TG 68:4

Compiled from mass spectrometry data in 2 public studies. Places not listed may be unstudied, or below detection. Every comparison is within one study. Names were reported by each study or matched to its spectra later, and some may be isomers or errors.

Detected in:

* inguinal adipose tissue (Mus musculus): 1 study
* perigonadal adipose tissue (Mus musculus): 1 study

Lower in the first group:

* lauric acid-rich diet vs normal chow, both with vehicle [plasma of female mice with experimental autoimmune encephalomyelitis]: 2.5-fold (n=9)